Sorting nexin-30 (Snx30), Mus musculus

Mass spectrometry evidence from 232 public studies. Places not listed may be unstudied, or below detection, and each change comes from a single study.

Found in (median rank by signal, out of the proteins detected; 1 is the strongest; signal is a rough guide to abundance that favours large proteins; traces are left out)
podocytes	rank 1000 of 7400 (1 study)
thalamus	rank 1500 of 8800 (1 study)
cortex	rank 1400 of 6700 (1 study)
midbrain	rank 1200 of 5100 (1 study)
pancreas	rank 1800 of 7900 (1 study)
Purkinje cells	rank 1200 of 2600 (1 study)
cultured hippocampal neurons	rank 1600 of 4400 (1 study)
cultured microglia	rank 2100 of 7000 (1 study)
nucleus accumbens	rank 1800 of 5400 (1 study)
immortalized macrophages	rank 1800 of 4900 (1 study)
hypothalamus	rank 2100 of 6200 (6 studies, 1100 to 2800)
brain	rank 2100 of 5800 (33 studies, middle half 1700 to 2700)
MIN6 cells	rank 2500 of 8300 (1 study)
prefrontal cortex	rank 2100 of 5600 (4 studies, 1700 to 3500)
marginal zone B cells	rank 2000 of 4900 (1 study)
splenic marginal zone B cells	rank 2000 of 4900 (1 study)
NIH-3T3 cells	rank 2400 of 6800 (3 studies, 2200 to 3900)
bone marrow-derived macrophages	rank 2300 of 6100 (9 studies, middle half 1800 to 2500)
MH22a cells	rank 2300 of 6300 (1 study)
primary neurons	rank 2900 of 9200 (1 study)
cerebellum	rank 2400 of 6300 (6 studies, 1400 to 2900)
B cells	rank 2500 of 6800 (2 studies, 2400 to 2500)
lung fibroblasts	rank 2500 of 7100 (1 study)
splenic red pulp macrophages	rank 2400 of 6400 (1 study)
hippocampal neurons	rank 2600 of 7300 (2 studies, 2200 to 3000)
embryo head	rank 2600 of 7400 (1 study)
BV-2 cells	rank 2900 of 8100 (1 study)
hippocampus	rank 2300 of 5000 (28 studies, middle half 2100 to 2800)
striatum	rank 2500 of 5700 (7 studies, 1400 to 3700)
brainstem	rank 2300 of 5000 (2 studies, 2200 to 2500)
pancreatic islets	rank 2900 of 7200 (4 studies, 1800 to 3600)
mixed forebrain culture	rank 2000 of 3300 (1 study)
cortical neurons	rank 2500 of 5500 (6 studies, 2000 to 3800)
RAW264.7 cells	rank 2300 of 4500 (2 studies, 1500 to 3100)
blastocyst	rank 2500 of 5200 (2 studies, 1400 to 3500)
pericytes	rank 2500 of 5000 (1 study)
immortalized bone marrow-derived macrophages	rank 2500 of 5400 (2 studies, 2200 to 2900)
frontal cortex	rank 2600 of 5400 (2 studies, 2400 to 2800)
peritoneal macrophages	rank 2900 of 6800 (1 study)
cerebral cortex	rank 2900 of 6500 (10 studies, middle half 2600 to 3200)
preosteoclasts	rank 2600 of 5600 (1 study)
spleen B cells	rank 2800 of 5900 (2 studies, 2700 to 2800)
mini-oocytes	rank 2800 of 6000 (1 study)
corpus callosum	rank 2600 of 5100 (2 studies)
glomeruli	rank 3600 of 9700 (1 study)
cortical neurons (Mus musculus with West Nile virus)	rank 2600 of 4800 (1 study)
macrophages	rank 2900 of 5500 (2 studies, 2700 to 3100)
spinal cord	rank 2300 of 3500 (3 studies, 2200 to 2800)
activated B cells	rank 3400 of 7800 (2 studies, 3200 to 3700)
bone marrow pro/pre-B cells	rank 2500 of 4200 (1 study)
embryonic fibroblasts	rank 3200 of 6700 (9 studies, middle half 3100 to 4100)
hepatoma cells	rank 3600 of 8600 (1 study)
spermatogonia	rank 3100 of 5900 (2 studies, 2000 to 4100)
reprogrammed hepatocytes	rank 2500 of 3800 (1 study)
dentate gyrus	rank 2900 of 4700 (1 study)
mIMCD3 cells	rank 3100 of 5400 (1 study)
B16 cells	rank 3200 of 5600 (1 study)
mast cells	rank 3500 of 6600 (1 study)
fibroblasts	rank 3900 of 7900 (1 study)
embryonic stem cells	rank 3700 of 6800 (8 studies, middle half 3100 to 4400)
peritoneal mast cells	rank 3100 of 4700 (1 study)
N9 microglia	rank 3600 of 6300 (1 study)
hematopoietic progenitor cells	rank 3700 of 6600 (1 study)
AML cells	rank 3500 of 5600 (1 study)
CD4+ T cells	rank 3900 of 7100 (2 studies, 3200 to 4700)
CGR8 cells	rank 3600 of 6000 (1 study)
spleen	rank 4300 of 8100 (5 studies, 3300 to 4500)
kidney	rank 4000 of 6800 (5 studies, 2400 to 5500)
retina	rank 4200 of 7500 (2 studies, 3700 to 4600)
IMG microglial cells	rank 4300 of 7700 (2 studies, 4200 to 4400)
BMA3.1A7 cells	rank 3600 of 5500 (1 study)
cortical astrocytes	rank 4000 of 6500 (1 study)
forebrain	rank 4300 of 7600 (1 study)
tenocytes	rank 4000 of 6200 (1 study)
spinal cord macrophages	rank 4700 of 8400 (1 study)
glomerulus	rank 4300 of 7200 (2 studies, 3300 to 5400)
microglia	rank 4400 of 7400 (3 studies, 3200 to 5100)
kidney tubules	rank 4200 of 6600 (1 study)
pluripotent stem cells	rank 4300 of 7000 (1 study)
lung	rank 4300 of 7000 (9 studies, middle half 3800 to 4700)
kidney glomerulus	rank 4900 of 8800 (1 study)
diaphragm	rank 4100 of 6100 (1 study)
sciatic nerve	rank 4600 of 7100 (2 studies, 4400 to 4700)
blood progenitor cells	rank 4900 of 8300 (1 study)
somites	rank 4800 of 7500 (1 study)
epididymal white adipose tissue	rank 4600 of 6700 (2 studies, 4300 to 4900)
CD8+ T cells	rank 4900 of 7700 (1 study)
gonadal white adipocytes	rank 4900 of 7600 (1 study)
Hepa 1-6 cells	rank 5000 of 7800 (1 study)
testis	rank 5600 of 9600 (2 studies, 5300 to 5900)
B16-F10 cells	rank 4900 of 7400 (1 study)
liver	rank 5200 of 8000 (8 studies, middle half 4600 to 5400)
visceral adipose tissue	rank 5400 of 8700 (1 study)
C2C12 cells	rank 4900 of 7200 (1 study)
spermatocytes	rank 4900 of 7000 (1 study)
thymus	rank 5300 of 7900 (2 studies, 5100 to 5400)
anterior presomitic mesoderm	rank 5200 of 7500 (1 study)
posterior presomitic mesoderm	rank 5300 of 7800 (1 study)
subcutaneous adipose tissue	rank 5800 of 8700 (1 study)

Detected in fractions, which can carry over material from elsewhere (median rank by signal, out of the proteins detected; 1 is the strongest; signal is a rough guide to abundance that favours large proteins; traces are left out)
bone marrow-derived macrophages, phagosomes	rank 550 of 2100 (1 study)
cerebral cortex, synaptoneurosomes	rank 2300 of 8600 (1 study)

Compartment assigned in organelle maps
cytoplasm (UniProt gives early endosome membrane)	liver

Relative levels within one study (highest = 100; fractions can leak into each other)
brain 100, liver 59, kidney 45
brain 100, kidney 43, liver 36
brain 100, spleen 42, subcutaneous white adipose tissue 40, liver 39, down to large intestine 20
dorsal spinal cord 100, sciatic nerve 26, dorsal root ganglion 11

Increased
8-cell embryo vs 4-cell embryo [mouse oocytes and preimplantation embryos]: quantified only in 8-cell (n=3)
Ctu1 knockout vs control, both with 50 nM rapamycin [mouse EPP2 pancreatic cancer cells with doxycycline-induced Cas9]: 1.5x (n=5)
Elp3 knockout vs control, both with 50 nM rapamycin [mouse EPP2 pancreatic cancer cells with doxycycline-induced Cas9]: 1.9x (n=5)
50 nM rapamycin (40 h) vs DMSO in Ctu1 knockout cells [mouse EPP2 pancreatic cancer cells with doxycycline-induced Cas9]: 1.8x (n=5)
50 nM rapamycin (40 h) vs DMSO in Elp3 knockout cells [mouse EPP2 pancreatic cancer cells with doxycycline-induced Cas9]: 2x (n=5)
medium from Atg7 knockout adipocytes vs medium from wild type adipocytes, both on high-fat diet [medium conditioned for 24 h by gonadal white adipose tissue adipocytes from high-fat-diet-fed mice]: 1.8x (n=4)
ethanol vs untreated, in wild-type cells [mouse kidney medullary (KM) cells]: quantified only in WT EtOH (n=3)
4 weeks vs 1 week of age [spleen of C57BL/6J mice]: 1.6x (n=10)

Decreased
LPS + IL-4 stimulation vs naive [primary B cells from mouse lymph nodes, activated in culture]: 2.3x (n=3)
activated vs naive [primary B cells from mouse lymph nodes]: 1.6x (n=3)
LPS and IL-4 (24 h) vs naive [CD19+ B cells sorted from lymph nodes of adult C57BL/6 mice]: 2x (n=3)
anti-CD40 + IL-4 (40 h) vs naive [B cells purified from lymph nodes of adult C57BL/6 mice]: 2.2x (n=3)
anti-IgM + anti-CD40 (40 h) vs naive [B cells purified from lymph nodes of adult C57BL/6 mice]: 1.9x (n=3)
anti-IgM + anti-CD40 + IL-4 (40 h) vs naive [B cells purified from lymph nodes of adult C57BL/6 mice]: 2x (n=3)
anti-IgM + IL-4 (40 h) vs naive [B cells purified from lymph nodes of adult C57BL/6 mice]: 1.8x (n=3)
day 3 vs day 0 of reprogramming, wild-type [mouse embryonic fibroblasts and early iPSC colonies during reprogramming with Yamanaka factors]: 2.2x (n=3)
48 h of epiblast-like cell induction vs untreated [mouse embryonic stem cells (E14TG2a) differentiated towards epiblast-like cells]: 1.8x (n=4)
72 h of epiblast-like cell induction vs untreated [mouse embryonic stem cells (E14TG2a) differentiated towards epiblast-like cells]: 1.7x (n=4)
96 h vs 0 h [mouse embryonic stem cell-derived gastruloids]: quantified only in 0 h (n=3)
transfected Kdo2-lipid A (1 ng/mL, 24 h) vs untreated [immortalized bone-marrow-derived macrophages from mice]: 1.6x (n=3)
high-fat diet-induced obesity vs chow-fed control [inguinal white adipose tissue of adult male C57BL/6J mice]: 2.3x (n=5)
4 weeks vs 1 week of age [kidney of C57BL/6J mice]: 1.6x (n=10)
early diplotene vs late pachytene spermatocytes [sorted male germ cells from mouse testis]: 2.1x (n=3)
cold (5 °C) vs thermoneutral (30 °C), 3 weeks [subcutaneous white adipose tissue of male C57BL/6J mice]: 1.5x (n=5)

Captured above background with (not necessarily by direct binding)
TH-Cre;Rosa26-TurboID biotinylated-protein pull-down vs wild-type without TurboID [streptavidin pull-downs from brainstem of adult mice]: quantified only in TurboID mice (n=3)
APEX2 labeling vs APEX2-negative control [streptavidin pull-downs from striatum of adult mice with APEX2 expressed in dopaminergic neurons]: quantified only in Str APEX2 (n=4)
APEX2 labeling vs APEX2-negative control [streptavidin pull-downs from ventral midbrain of adult mice with APEX2 expressed in dopaminergic neurons]: quantified only in VM APEX2 (n=4)

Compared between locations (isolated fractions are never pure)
cTECs vs mTECs [Mus musculus]: 1.6x higher (n=3)
dorsal spinal cord vs dorsal root ganglia [Mus musculus]: 9.4x higher (n=6)
kidney vs brain [Mus musculus]: 2.2x lower (n=2)
kidney vs brain [Mus musculus]: 2.4x lower (n=2)
liver vs brain [Mus musculus]: 1.7x lower (n=2)
liver vs brain [Mus musculus]: 2.8x lower (n=2)
pDC vs cDC1 [Mus musculus]: 5.2x higher (n=4)

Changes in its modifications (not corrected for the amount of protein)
S225 phosphorylation (Q8CE50): TrkC D240A;D242A knock-in vs wild type [cortex of 4-6 week-old mice]: 1.4x higher (n=4)
S67 phosphorylation (Q8CE50): etoposide (0.5 µM, 4 h) vs untreated [mouse embryonic stem cells grown in SILAC medium]: 1.7x lower (n=2)